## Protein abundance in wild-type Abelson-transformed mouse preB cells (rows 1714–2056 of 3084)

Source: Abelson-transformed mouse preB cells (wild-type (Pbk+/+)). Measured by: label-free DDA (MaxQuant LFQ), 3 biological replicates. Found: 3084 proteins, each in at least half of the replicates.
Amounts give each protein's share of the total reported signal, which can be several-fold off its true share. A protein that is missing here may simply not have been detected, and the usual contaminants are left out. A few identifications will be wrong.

| rank | symbol | name | amount (ppm) | seen in |
| --- | --- | --- | --- | --- |
| 1714 | Emc2 | ER membrane protein complex subunit 2 | 35 | 3/3 |
| 1715 | Iws1 | Protein IWS1 homolog | 35 | 3/3 |
| 1716 | Pold3 | DNA polymerase delta subunit 3 | 35 | 3/3 |
| 1717 | Dnajc11 | DnaJ homolog subfamily C member 11 | 35 | 3/3 |
| 1718 | Zc3h14 | Zinc finger CCCH domain-containing protein 14 | 35 | 3/3 |
| 1719 | Itgb1 | Integrin beta-1 | 35 | 3/3 |
| 1720 | Birc5 | Baculoviral IAP repeat-containing protein 5 | 35 | 3/3 |
| 1721 | Nop9 | Nucleolar protein 9 | 35 | 3/3 |
| 1722 | Eif2b5 | Translation initiation factor eIF2B subunit epsilon | 35 | 3/3 |
| 1723 | Nup88 | Nuclear pore complex protein Nup88 | 35 | 3/3 |
| 1724 | Dhx37 | DEAH (Asp-Glu-Ala-His) box polypeptide 37 | 35 | 3/3 |
| 1725 | Actbl2 | Beta-actin-like protein 2 | 35 | 2/3 |
| 1726 | Cd2bp2 | CD2 antigen cytoplasmic tail-binding protein 2 | 35 | 3/3 |
| 1727 | Pelp1 | Proline-, glutamic acid- and leucine-rich protein 1 | 35 | 3/3 |
| 1728 | Foxo1 | Forkhead box protein O1 | 35 | 3/3 |
| 1729 | Usp19 | Ubiquitin carboxyl-terminal hydrolase 19 | 34 | 3/3 |
| 1730 | Rnaseh2c | Ribonuclease H2 subunit C | 34 | 3/3 |
| 1731 | Prorsd1 | Prolyl-tRNA synthetase associated domain-containing protein 1 | 34 | 3/3 |
| 1732 | Stk17b | Serine/threonine-protein kinase 17B | 34 | 3/3 |
| 1733 | Sbno1 | Protein strawberry notch homolog 1 | 34 | 3/3 |
| 1734 | Vps25 | Vacuolar protein-sorting-associated protein 25 | 34 | 3/3 |
| 1735 | Stk10 | Serine/threonine-protein kinase 10 | 34 | 3/3 |
| 1736 | Ndufb9 | NADH dehydrogenase [ubiquinone] 1 beta subcomplex subunit 9 | 34 | 3/3 |
| 1737 | Nub1 | NEDD8 ultimate buster 1 | 34 | 3/3 |
| 1738 | Tial1 | Nucleolysin TIAR | 34 | 3/3 |
| 1739 | Mettl16 | RNA N(6)-adenosine-methyltransferase METTL16 | 34 | 3/3 |
| 1740 | Naa25 | N-alpha-acetyltransferase 25, NatB auxiliary subunit | 34 | 3/3 |
| 1741 | Nfu1 | NFU1 iron-sulfur cluster scaffold homolog, mitochondrial | 34 | 3/3 |
| 1742 | Pyhin1 | Pyrin and HIN domain-containing protein 1 | 34 | 3/3 |
| 1743 | Tmx1 | Thioredoxin-related transmembrane protein 1 | 34 | 3/3 |
| 1744 | Mtx1 | Metaxin-1 | 34 | 3/3 |
| 1745 | Nfya | Nuclear transcription factor Y subunit alpha | 34 | 3/3 |
| 1746 | Dnajb1 | DnaJ homolog subfamily B member 1 | 34 | 3/3 |
| 1747 | Vcpip1 | Deubiquitinating protein VCPIP1 | 34 | 3/3 |
| 1748 | Nras/Hras | GTPase NRas | 34 | 3/3 |
| 1749 | Wdr3 | WD repeat-containing protein 3 | 34 | 3/3 |
| 1750 | Wdr18 | WD repeat-containing protein 18 | 34 | 3/3 |
| 1751 | Rbm15 | RNA-binding protein 15 | 33 | 3/3 |
| 1752 | Naa40 | N-alpha-acetyltransferase 40 | 33 | 3/3 |
| 1753 | Sh3gl1 | Endophilin-A2 | 33 | 3/3 |
| 1754 | Bud23 | 18S rRNA (guanine-N(7))-methyltransferase | 33 | 3/3 |
| 1755 | Thoc3 | THO complex subunit 3 | 33 | 3/3 |
| 1756 | Ddx41 | Probable ATP-dependent RNA helicase DDX41 | 33 | 3/3 |
| 1757 | Bptf | Bromodomain PHD finger transcription factor | 33 | 3/3 |
| 1758 | Dync1i2 | Cytoplasmic dynein 1 intermediate chain 2 | 33 | 3/3 |
| 1759 | Ociad1 | OCIA domain-containing protein 1 | 33 | 3/3 |
| 1760 | Snx3 | Sorting nexin-3 | 33 | 3/3 |
| 1761 | Arfgef1 | Brefeldin A-inhibited guanine nucleotide-exchange protein 1 | 33 | 3/3 |
| 1762 | Anapc1 | Anaphase-promoting complex subunit 1 | 33 | 3/3 |
| 1763 | Cdc123 | Translation initiation factor eIF2 assembly protein | 33 | 3/3 |
| 1764 | Surf6 | Surfeit locus protein 6 | 33 | 3/3 |
| 1765 | Psmg2 | Proteasome assembly chaperone 2 | 33 | 3/3 |
| 1766 | Dhx8 | ATP-dependent RNA helicase DHX8 | 33 | 3/3 |
| 1767 | Ppan | Suppressor of SWI4 1 homolog | 33 | 3/3 |
| 1768 | Ppa2 | Inorganic pyrophosphatase 2, mitochondrial | 33 | 3/3 |
| 1769 | Racgap1 | Rac GTPase-activating protein 1 | 32 | 3/3 |
| 1770 | Kti12 | Protein KTI12 homolog | 32 | 3/3 |
| 1771 | Pals2 | Protein PALS2 | 32 | 3/3 |
| 1772 | Sephs1 | Selenide, water dikinase 1 | 32 | 3/3 |
| 1773 | Wdr46 | WD repeat-containing protein 46 | 32 | 3/3 |
| 1774 | Noc3l | Nucleolar complex protein 3 homolog | 32 | 3/3 |
| 1775 | Jpt2 | Jupiter microtubule associated homolog 2 | 32 | 3/3 |
| 1776 | Smpd4 | Sphingomyelin phosphodiesterase 4 | 32 | 3/3 |
| 1777 | Ubr7 | Putative E3 ubiquitin-protein ligase UBR7 | 32 | 3/3 |
| 1778 | Fnta | Protein farnesyltransferase/geranylgeranyltransferase type-1 subunit alpha | 32 | 3/3 |
| 1779 | Cmss1 | Protein CMSS1 | 32 | 3/3 |
| 1780 | Mrpl44 | Large ribosomal subunit protein mL44 | 32 | 3/3 |
| 1781 | Tyms | Thymidylate synthase | 32 | 3/3 |
| 1782 | Ptrh2 | Peptidyl-tRNA hydrolase 2, mitochondrial | 32 | 3/3 |
| 1783 | Ssbp1 | Single-stranded DNA-binding protein, mitochondrial | 32 | 3/3 |
| 1784 | Acsl1 | Long-chain-fatty-acid--CoA ligase 1 | 32 | 3/3 |
| 1785 | Scaf11 | SR-related CTD-associated factor 11 | 32 | 3/3 |
| 1786 | Ncapg2 | Condensin-2 complex subunit G2 | 32 | 3/3 |
| 1787 | Uqcrb | Cytochrome b-c1 complex subunit 7 | 32 | 3/3 |
| 1788 | Cops5 | COP9 signalosome complex subunit 5 | 32 | 3/3 |
| 1789 | Capn2 | Calpain-2 catalytic subunit | 32 | 3/3 |
| 1790 | Ebp | 3-beta-hydroxysteroid-Delta(8),Delta(7)-isomerase | 32 | 3/3 |
| 1791 | Pycr3 | Pyrroline-5-carboxylate reductase 3 | 32 | 3/3 |
| 1792 | Sdhc | Succinate dehydrogenase cytochrome b560 subunit, mitochondrial | 32 | 3/3 |
| 1793 | Isoc1 | Isochorismatase domain-containing protein 1 | 32 | 3/3 |
| 1794 | Yy1 | Transcriptional repressor protein YY1 | 32 | 3/3 |
| 1795 | Btaf1 | B-TFIID TATA-box binding protein associated factor 1 | 32 | 3/3 |
| 1796 | Lct | Lactase/phlorizin hydrolase | 32 | 3/3 |
| 1797 | Ndufs7 | NADH dehydrogenase [ubiquinone] iron-sulfur protein 7, mitochondrial | 31 | 3/3 |
| 1798 | Impa2 | Inositol monophosphatase 2 | 31 | 3/3 |
| 1799 | Bcl2l13 | Bcl-2-like protein 13 | 31 | 3/3 |
| 1800 | Cep290 | Centrosomal protein of 290 kDa | 31 | 2/3 |
| 1801 | Ubr5 | E3 ubiquitin-protein ligase UBR5 | 31 | 3/3 |
| 1802 | Shc1 | SHC-transforming protein 1 | 31 | 3/3 |
| 1803 | Eif2b1 | Translation initiation factor eIF2B subunit alpha | 31 | 3/3 |
| 1804 | Smarcd1 | SWI/SNF-related matrix-associated actin-dependent regulator of chromatin subfamily D member 1 | 31 | 3/3 |
| 1805 | Ppp6c | Serine/threonine-protein phosphatase 6 catalytic subunit | 31 | 3/3 |
| 1806 | Dohh | Deoxyhypusine hydroxylase | 31 | 3/3 |
| 1807 | Epb41 | Protein 4.1 | 31 | 3/3 |
| 1808 | Ints1 | Integrator complex subunit 1 | 31 | 3/3 |
| 1809 | Stxbp1 | Syntaxin-binding protein 1 | 31 | 3/3 |
| 1810 | Copg2 | Coatomer subunit gamma-2 | 31 | 3/3 |
| 1811 | Ap2a1 | AP-2 complex subunit alpha-1 | 31 | 3/3 |
| 1812 | Rassf2 | Ras association domain-containing protein 2 | 31 | 3/3 |
| 1813 | Dpm1 | Dolichol-phosphate mannosyltransferase subunit 1 | 31 | 3/3 |
| 1814 | Ythdf1 | YTH domain-containing family protein 1 | 31 | 3/3 |
| 1815 | Tm9sf2 | Transmembrane 9 superfamily member 2 | 31 | 3/3 |
| 1816 | Rbpj | Recombining binding protein suppressor of hairless | 31 | 3/3 |
| 1817 | Utp15 | U3 small nucleolar RNA-associated protein 15 homolog | 31 | 3/3 |
| 1818 | Ep400 | E1A-binding protein p400 | 31 | 3/3 |
| 1819 | Prim1 | DNA primase small subunit | 31 | 3/3 |
| 1820 | Cab39 | Calcium-binding protein 39 | 31 | 3/3 |
| 1821 | Zc3h18 | Zinc finger CCCH domain-containing protein 18 | 31 | 3/3 |
| 1822 | Eed | Polycomb protein EED | 31 | 3/3 |
| 1823 | Xpo7 | Exportin-7 | 31 | 3/3 |
| 1824 | Lyn | Tyrosine-protein kinase Lyn | 31 | 3/3 |
| 1825 | Sdhaf2 | Succinate dehydrogenase assembly factor 2, mitochondrial | 31 | 3/3 |
| 1826 | Creb1 | Cyclic AMP-responsive element-binding protein 1 | 31 | 3/3 |
| 1827 | Ccdc86 | Coiled-coil domain-containing protein 86 | 31 | 3/3 |
| 1828 | Mtch2 | Mitochondrial carrier homolog 2 | 31 | 3/3 |
| 1829 | Dbi | Acyl-CoA-binding protein | 31 | 3/3 |
| 1830 | Tfip11 | Tuftelin-interacting protein 11 | 31 | 3/3 |
| 1831 | Ppp3r1 | Calcineurin subunit B type 1 | 30 | 3/3 |
| 1832 | Rbm22 | Pre-mRNA-splicing factor RBM22 | 30 | 3/3 |
| 1833 | Cdc23 | Cell division cycle protein 23 homolog | 30 | 3/3 |
| 1834 | Kntc1 | Kinetochore-associated protein 1 | 30 | 3/3 |
| 1835 | Mak16 | Protein MAK16 homolog | 30 | 3/3 |
| 1836 | Ciapin1 | Anamorsin | 30 | 3/3 |
| 1837 | Osbp | Oxysterol-binding protein 1 | 30 | 3/3 |
| 1838 | Ubxn7 | UBX domain-containing protein 7 | 30 | 3/3 |
| 1839 | Rps6ka1 | Ribosomal protein S6 kinase alpha-1 | 30 | 3/3 |
| 1840 | Brix1 | Ribosome biogenesis protein BRX1 homolog | 30 | 3/3 |
| 1841 | Mrps9 | Small ribosomal subunit protein uS9m | 30 | 3/3 |
| 1842 | Inpp1 | Inositol polyphosphate 1-phosphatase | 30 | 3/3 |
| 1843 | Cpsf3 | Cleavage and polyadenylation specificity factor subunit 3 | 30 | 3/3 |
| 1844 | Map4k1 | Mitogen-activated protein kinase kinase kinase kinase 1 | 30 | 3/3 |
| 1845 | Pus10 | tRNA pseudouridine synthase Pus10 | 30 | 3/3 |
| 1846 | Sh3bp1 | SH3 domain-binding protein 1 | 30 | 3/3 |
| 1847 | Cd37 | Leukocyte antigen CD37 | 30 | 3/3 |
| 1848 | Mrrf | Ribosome-recycling factor, mitochondrial | 30 | 3/3 |
| 1849 | P4ha1 | Prolyl 4-hydroxylase subunit alpha-1 | 30 | 3/3 |
| 1850 | Pclaf | PCNA-associated factor | 30 | 3/3 |
| 1851 | Clip1 | CAP-Gly domain-containing linker protein 1 | 29 | 3/3 |
| 1852 | Ergic1 | Endoplasmic reticulum-Golgi intermediate compartment protein 1 | 29 | 3/3 |
| 1853 | Glipr2 | Golgi-associated plant pathogenesis-related protein 1 | 29 | 3/3 |
| 1854 | Atp6v0a1 | V-type proton ATPase 116 kDa subunit a 1 | 29 | 3/3 |
| 1855 | Ccdc124 | Coiled-coil domain-containing protein 124 | 29 | 3/3 |
| 1856 | Aarsd1 | Alanyl-tRNA editing protein Aarsd1 | 29 | 3/3 |
| 1857 | Ptpn1 | Tyrosine-protein phosphatase non-receptor type 1 | 29 | 3/3 |
| 1858 | Hjurp | Holliday junction recognition protein | 29 | 3/3 |
| 1859 | Mbd2 | Methyl-CpG-binding domain protein 2 | 29 | 3/3 |
| 1860 | Rbm5 | RNA-binding protein 5 | 29 | 3/3 |
| 1861 | Poglut2 | Protein O-glucosyltransferase 2 | 29 | 3/3 |
| 1862 | Tmem33 | Transmembrane protein 33 | 29 | 3/3 |
| 1863 | Pelo | Protein pelota homolog | 29 | 3/3 |
| 1864 | Irf4 | Interferon regulatory factor 4 | 29 | 3/3 |
| 1865 | Atl2 | Atlastin-2 | 29 | 3/3 |
| 1866 | Arhgap45 | Rho GTPase-activating protein 45 | 29 | 3/3 |
| 1867 | Saal1 | Protein SAAL1 | 29 | 3/3 |
| 1868 | Aurka | Aurora kinase A | 29 | 3/3 |
| 1869 | Pole3 | DNA polymerase epsilon subunit 3 | 29 | 3/3 |
| 1870 | Gins1 | DNA replication complex GINS protein PSF1 | 29 | 3/3 |
| 1871 | Slc2a1 | Solute carrier family 2, facilitated glucose transporter member 1 | 29 | 3/3 |
| 1872 | Herc4 | Probable E3 ubiquitin-protein ligase HERC4 | 29 | 3/3 |
| 1873 | Gnl3l | Guanine nucleotide-binding protein-like 3-like protein | 29 | 3/3 |
| 1874 | Rnaseh2b | Ribonuclease H2 subunit B | 29 | 3/3 |
| 1875 | Ctse | Cathepsin E | 29 | 3/3 |
| 1876 | Fyttd1 | UAP56-interacting factor | 29 | 3/3 |
| 1877 | Strn | Striatin | 29 | 3/3 |
| 1878 | Ctps2 | CTP synthase 2 | 29 | 3/3 |
| 1879 | Mtarc2 | Mitochondrial amidoxime reducing component 2 | 29 | 3/3 |
| 1880 | Hdac7 | Histone deacetylase 7 | 29 | 3/3 |
| 1881 | Thoc6 | THO complex subunit 6 homolog | 28 | 3/3 |
| 1882 | Stub1 | E3 ubiquitin-protein ligase CHIP | 28 | 3/3 |
| 1883 | H2-Q10/H2-Q8/H2-Q7 | H-2 class I histocompatibility antigen, Q10 alpha chain | 28 | 3/3 |
| 1884 | Hsbp1 | Heat shock factor-binding protein 1 | 28 | 3/3 |
| 1885 | Anln | Anillin | 28 | 3/3 |
| 1886 | Cbl | E3 ubiquitin-protein ligase CBL | 28 | 3/3 |
| 1887 | Sec24b | SEC24 homolog B, COPII coat complex component | 28 | 3/3 |
| 1888 | Nol11 | Nucleolar protein 11 | 28 | 3/3 |
| 1889 | Tnfaip8 | Tumor necrosis factor alpha-induced protein 8 | 28 | 3/3 |
| 1890 | Sdcbp | Syntenin-1 | 28 | 3/3 |
| 1891 | Ppp4r1 | Serine/threonine-protein phosphatase 4 regulatory subunit 1 | 28 | 3/3 |
| 1892 | Hirip3 | HIRA-interacting protein 3 | 28 | 3/3 |
| 1893 | Ciao1 | Probable cytosolic iron-sulfur protein assembly protein CIAO1 | 28 | 3/3 |
| 1894 | Rab8b/Rab13 | Ras-related protein Rab-8B | 28 | 3/3 |
| 1895 | Faf2 | FAS-associated factor 2 | 28 | 3/3 |
| 1896 | Prpsap1 | Phosphoribosyl pyrophosphate synthase-associated protein 1 | 28 | 3/3 |
| 1897 | Hectd1 | E3 ubiquitin-protein ligase HECTD1 | 28 | 3/3 |
| 1898 | Kdm1a | Lysine-specific histone demethylase 1A | 28 | 3/3 |
| 1899 | Crk | Adapter molecule crk | 28 | 3/3 |
| 1900 | Purb | Transcriptional regulator protein Pur-beta | 28 | 3/3 |
| 1901 | Cnp | 2',3'-cyclic-nucleotide 3'-phosphodiesterase | 28 | 3/3 |
| 1902 | Nemf | Ribosome quality control complex subunit NEMF | 28 | 3/3 |
| 1903 | Ndufa5 | NADH dehydrogenase [ubiquinone] 1 alpha subcomplex subunit 5 | 28 | 3/3 |
| 1904 | Lpxn | Leupaxin | 28 | 3/3 |
| 1905 | Abcb7 | Iron-sulfur clusters transporter ABCB7, mitochondrial | 28 | 3/3 |
| 1906 | Imp3 | U3 small nucleolar ribonucleoprotein protein IMP3 | 28 | 3/3 |
| 1907 | Tdp2 | Tyrosyl-DNA phosphodiesterase 2 | 28 | 3/3 |
| 1908 | Rsu1 | Ras suppressor protein 1 | 28 | 3/3 |
| 1909 | Cdca3 | Cell division cycle-associated protein 3 | 28 | 3/3 |
| 1910 | Lamtor3 | Ragulator complex protein LAMTOR3 | 28 | 3/3 |
| 1911 | Plpbp | Pyridoxal phosphate homeostasis protein | 28 | 3/3 |
| 1912 | Utp25 | U3 small nucleolar RNA-associated protein 25 homolog | 27 | 3/3 |
| 1913 | Acsl3 | Fatty acid CoA ligase Acsl3 | 27 | 3/3 |
| 1914 | Mob4 | MOB-like protein phocein | 27 | 3/3 |
| 1915 | C1galt1 | Glycoprotein-N-acetylgalactosamine 3-beta-galactosyltransferase 1 | 27 | 3/3 |
| 1916 | Gphn | Gephyrin | 27 | 3/3 |
| 1917 | Cdk11b | Cyclin-dependent kinase 11B | 27 | 3/3 |
| 1918 | Dnajc13 | DnaJ heat shock protein family (Hsp40) member C13 | 27 | 3/3 |
| 1919 | Nt5c3a | Cytosolic 5'-nucleotidase 3A | 27 | 3/3 |
| 1920 | Vamp3/Vamp2 | Vesicle-associated membrane protein 3 | 27 | 3/3 |
| 1921 | Stambpl1 | AMSH-like protease | 27 | 3/3 |
| 1922 | Ssu72 | RNA polymerase II subunit A C-terminal domain phosphatase SSU72 | 27 | 3/3 |
| 1923 | Snap29 | Synaptosomal-associated protein 29 | 27 | 3/3 |
| 1924 | Fgfr1op2 | FGFR1 oncogene partner 2 homolog | 27 | 3/3 |
| 1925 | Prcp | Lysosomal Pro-X carboxypeptidase | 27 | 3/3 |
| 1926 | Rrp7a | Ribosomal RNA-processing protein 7 homolog A | 27 | 3/3 |
| 1927 | Gopc | Golgi-associated PDZ and coiled-coil motif-containing protein | 27 | 3/3 |
| 1928 | Suv39h1 | Histone-lysine N-methyltransferase SUV39H1 | 27 | 3/3 |
| 1929 | Anxa1 | Annexin A1 | 27 | 3/3 |
| 1930 | Elp2 | Elongator complex protein 2 | 27 | 3/3 |
| 1931 | Cdc27 | Cell division cycle protein 27 homolog | 27 | 3/3 |
| 1932 | Tbrg4 | FAST kinase domain-containing protein 4 | 27 | 3/3 |
| 1933 | Mrps10 | Small ribosomal subunit protein uS10m | 27 | 3/3 |
| 1934 | Cnot11 | CCR4-NOT transcription complex subunit 11 | 27 | 3/3 |
| 1935 | Smad2 | Mothers against decapentaplegic homolog 2 | 27 | 3/3 |
| 1936 | Mrps23 | Small ribosomal subunit protein mS23 | 27 | 3/3 |
| 1937 | Hacd3 | Very-long-chain (3R)-3-hydroxyacyl-CoA dehydratase 3 | 27 | 3/3 |
| 1938 | Psmg1 | Proteasome assembly chaperone 1 | 27 | 3/3 |
| 1939 | Lsg1 | Large subunit GTPase 1 homolog | 27 | 3/3 |
| 1940 | Ppig | Peptidyl-prolyl cis-trans isomerase G | 26 | 3/3 |
| 1941 | Samsn1 | SAM domain-containing protein SAMSN-1 | 26 | 3/3 |
| 1942 | Carm1 | Histone-arginine methyltransferase CARM1 | 26 | 3/3 |
| 1943 | Add3 | Gamma-adducin | 26 | 3/3 |
| 1944 | Rtf1 | RNA polymerase-associated protein RTF1 homolog | 26 | 3/3 |
| 1945 | Mrpl9 | Large ribosomal subunit protein bL9m | 26 | 3/3 |
| 1946 | Ndufb11 | NADH dehydrogenase [ubiquinone] 1 beta subcomplex subunit 11, mitochondrial | 26 | 3/3 |
| 1947 | Srsf4 | Serine/arginine-rich splicing factor 4 | 26 | 3/3 |
| 1948 | Urod | Uroporphyrinogen decarboxylase | 26 | 3/3 |
| 1949 | Tm9sf3 | Transmembrane 9 superfamily member 3 | 26 | 3/3 |
| 1950 | Q9D937 | Uncharacterized protein C11orf98 homolog | 26 | 3/3 |
| 1951 | Pip4k2b | Phosphatidylinositol 5-phosphate 4-kinase type-2 beta | 26 | 3/3 |
| 1952 | Sh3glb1 | Endophilin-B1 | 26 | 3/3 |
| 1953 | Sacm1l | Phosphatidylinositol-3-phosphatase SAC1 | 26 | 3/3 |
| 1954 | Dock11 | Dedicator of cytokinesis protein 11 | 26 | 3/3 |
| 1955 | Mix23 | Protein MIX23 | 26 | 3/3 |
| 1956 | Vapb | Vesicle-associated membrane protein-associated protein B | 26 | 3/3 |
| 1957 | Polr1a | DNA-directed RNA polymerase I subunit RPA1 | 26 | 3/3 |
| 1958 | Flii | Protein flightless-1 homolog | 26 | 3/3 |
| 1959 | Riok1 | Serine/threonine-protein kinase RIO1 | 26 | 3/3 |
| 1960 | Mphosph10 | U3 small nucleolar ribonucleoprotein protein MPP10 | 26 | 3/3 |
| 1961 | Colgalt1 | Procollagen galactosyltransferase 1 | 26 | 3/3 |
| 1962 | Uba5 | Ubiquitin-like modifier-activating enzyme 5 | 26 | 3/3 |
| 1963 | Ndrg3 | Protein NDRG3 | 26 | 3/3 |
| 1964 | Bola1 | BolA-like protein 1 | 26 | 3/3 |
| 1965 | Dap3 | Small ribosomal subunit protein mS29 | 26 | 3/3 |
| 1966 | Pwp1 | Periodic tryptophan protein 1 homolog | 26 | 3/3 |
| 1967 | Cpsf7 | Cleavage and polyadenylation specificity factor subunit 7 | 26 | 3/3 |
| 1968 | Dhx16 | Pre-mRNA-splicing factor ATP-dependent RNA helicase DHX16 | 26 | 3/3 |
| 1969 | Abcf3 | ATP-binding cassette sub-family F member 3 | 26 | 3/3 |
| 1970 | Kcnab2 | Voltage-gated potassium channel subunit beta-2 | 26 | 3/3 |
| 1971 | Rala/Ralb | Ras-related protein Ral-A | 26 | 3/3 |
| 1972 | Dimt1 | Dimethyladenosine transferase | 26 | 3/3 |
| 1973 | Ndc80 | Kinetochore protein NDC80 homolog | 26 | 3/3 |
| 1974 | Tpd52 | Tumor protein D52 | 26 | 3/3 |
| 1975 | Swap70 | Switch-associated protein 70 | 26 | 3/3 |
| 1976 | Rfk | Riboflavin kinase | 26 | 3/3 |
| 1977 | Cnpy3 | Protein canopy homolog 3 | 25 | 3/3 |
| 1978 | Vwa5a | von Willebrand factor A domain-containing protein 5A | 25 | 3/3 |
| 1979 | Eif1ad | Probable RNA-binding protein EIF1AD | 25 | 3/3 |
| 1980 | Ncln | BOS complex subunit NCLN | 25 | 3/3 |
| 1981 | Map2k2 | Dual specificity mitogen-activated protein kinase kinase 2 | 25 | 3/3 |
| 1982 | Pold2 | DNA polymerase delta subunit 2 | 25 | 3/3 |
| 1983 | Anapc4 | Anaphase-promoting complex subunit 4 | 25 | 3/3 |
| 1984 | Ppp2r5a | Serine/threonine-protein phosphatase 2A 56 kDa regulatory subunit alpha isoform | 25 | 3/3 |
| 1985 | Ltv1 | Protein LTV1 homolog | 25 | 3/3 |
| 1986 | Syne2 | Nesprin-2 | 25 | 3/3 |
| 1987 | Rbbp6 | E3 ubiquitin-protein ligase RBBP6 | 25 | 3/3 |
| 1988 | Mrpl19 | Large ribosomal subunit protein bL19m | 25 | 3/3 |
| 1989 | Mapk14 | Mitogen-activated protein kinase 14 | 25 | 3/3 |
| 1990 | Arl8b | ADP-ribosylation factor-like protein 8B | 25 | 3/3 |
| 1991 | Prpf38a | Pre-mRNA-splicing factor 38A | 25 | 3/3 |
| 1992 | Arfip1 | Arfaptin-1 | 25 | 3/3 |
| 1993 | Macf1 | Microtubule-actin cross-linking factor 1, isoforms 1/2/3/4 | 25 | 3/3 |
| 1994 | Gimap9 | GTPase IMAP family member 9 | 25 | 3/3 |
| 1995 | Ube2z | Ubiquitin-conjugating enzyme E2 Z | 25 | 3/3 |
| 1996 | Utp4 | U3 small nucleolar RNA-associated protein 4 homolog | 25 | 3/3 |
| 1997 | Ndufb8 | NADH dehydrogenase [ubiquinone] 1 beta subcomplex subunit 8, mitochondrial | 25 | 3/3 |
| 1998 | Dnajc3 | DnaJ homolog subfamily C member 3 | 25 | 3/3 |
| 1999 | Tifa | TRAF-interacting protein with FHA domain-containing protein A | 25 | 3/3 |
| 2000 | Cwc15 | Spliceosome-associated protein CWC15 homolog | 25 | 3/3 |
| 2001 | Asl | Argininosuccinate lyase | 25 | 3/3 |
| 2002 | Rsl24d1 | Probable ribosome biogenesis protein RLP24 | 25 | 3/3 |
| 2003 | Ylpm1 | YLP motif-containing protein 1 | 25 | 3/3 |
| 2004 | Rabep2 | Rab GTPase-binding effector protein 2 | 25 | 3/3 |
| 2005 | Rbm26 | RNA-binding protein 26 | 25 | 3/3 |
| 2006 | Dnttip2 | Deoxynucleotidyltransferase terminal-interacting protein 2 | 25 | 3/3 |
| 2007 | Dhx38 | Pre-mRNA-splicing factor ATP-dependent RNA helicase PRP16 | 25 | 3/3 |
| 2008 | Mcat | Malonyl-CoA-acyl carrier protein transacylase, mitochondrial | 25 | 3/3 |
| 2009 | Arhgef6 | Rho guanine nucleotide exchange factor 6 | 25 | 3/3 |
| 2010 | Adss1 | Adenylosuccinate synthetase isozyme 1 | 25 | 3/3 |
| 2011 | Ap2a2 | AP-2 complex subunit alpha-2 | 25 | 3/3 |
| 2012 | Ncbp3 | Nuclear cap-binding protein subunit 3 | 25 | 3/3 |
| 2013 | Wasf2 | Actin-binding protein WASF2 | 25 | 3/3 |
| 2014 | Pfdn6 | Prefoldin subunit 6 | 25 | 3/3 |
| 2015 | Imp4 | U3 small nucleolar ribonucleoprotein protein IMP4 | 25 | 3/3 |
| 2016 | Exoc3 | Exocyst complex component 3 | 25 | 3/3 |
| 2017 | Mrps5 | Small ribosomal subunit protein uS5m | 25 | 3/3 |
| 2018 | Wtap | Pre-mRNA-splicing regulator WTAP | 25 | 3/3 |
| 2019 | Rab9a | Ras-related protein Rab-9A | 25 | 3/3 |
| 2020 | Yars2 | Tyrosine--tRNA ligase, mitochondrial | 25 | 3/3 |
| 2021 | Ppil2 | RING-type E3 ubiquitin-protein ligase PPIL2 | 25 | 3/3 |
| 2022 | Prrc1 | Protein PRRC1 | 24 | 3/3 |
| 2023 | Thoc2 | THO complex subunit 2 | 24 | 3/3 |
| 2024 | Ckb | Creatine kinase B-type | 24 | 3/3 |
| 2025 | Mrpl21 | Large ribosomal subunit protein bL21m | 24 | 3/3 |
| 2026 | Rheb | GTP-binding protein Rheb | 24 | 3/3 |
| 2027 | Max | Protein max | 24 | 3/3 |
| 2028 | Dhx29 | ATP-dependent RNA helicase DHX29 | 24 | 3/3 |
| 2029 | Parp2 | Poly [ADP-ribose] polymerase 2 | 24 | 3/3 |
| 2030 | Qki | KH domain-containing RNA-binding protein QKI | 24 | 3/3 |
| 2031 | Zmpste24 | CAAX prenyl protease 1 homolog | 24 | 3/3 |
| 2032 | Fam111a | Serine protease FAM111A | 24 | 3/3 |
| 2033 | Mta1 | Metastasis-associated protein MTA1 | 24 | 3/3 |
| 2034 | Camk2d | Calcium/calmodulin-dependent protein kinase type II subunit delta | 24 | 3/3 |
| 2035 | Cops7b | COP9 signalosome complex subunit 7b | 24 | 3/3 |
| 2036 | Snx9 | Sorting nexin-9 | 24 | 3/3 |
| 2037 | Tradd | Tumor necrosis factor receptor type 1-associated DEATH domain protein | 24 | 3/3 |
| 2038 | Acbd3 | Golgi resident protein GCP60 | 24 | 3/3 |
| 2039 | Zc3h4 | Zinc finger CCCH domain-containing protein 4 | 24 | 3/3 |
| 2040 | Mesd | LRP chaperone MESD | 24 | 3/3 |
| 2041 | Grsf1 | G-rich sequence factor 1 | 24 | 3/3 |
| 2042 | Necap2 | Adaptin ear-binding coat-associated protein 2 | 24 | 3/3 |
| 2043 | Brox | BRO1 domain-containing protein BROX | 24 | 3/3 |
| 2044 | Urb1 | Nucleolar pre-ribosomal-associated protein 1 | 24 | 3/3 |
| 2045 | Ap1g2 | AP-1 complex subunit gamma-like 2 | 24 | 3/3 |
| 2046 | Dctpp1 | dCTP pyrophosphatase 1 | 24 | 3/3 |
| 2047 | Ap3d1 | AP-3 complex subunit delta-1 | 24 | 3/3 |
| 2048 | Enoph1 | Enolase-phosphatase E1 | 24 | 3/3 |
| 2049 | Tra2a | Transformer-2 protein homolog alpha | 24 | 3/3 |
| 2050 | Akr1b8/Akr1b7 | Aldose reductase-related protein 2 | 24 | 3/3 |
| 2051 | Rps19bp1 | Active regulator of SIRT1 | 24 | 3/3 |
| 2052 | Tex30 | Testis-expressed protein 30 | 23 | 3/3 |
| 2053 | Clpb | Mitochondrial disaggregase | 23 | 3/3 |
| 2054 | Gbp3 | Guanylate-binding protein 3 | 23 | 3/3 |
| 2055 | Psmb9 | Proteasome subunit beta type-9 | 23 | 3/3 |
| 2056 | Mri1 | Methylthioribose-1-phosphate isomerase | 23 | 3/3 |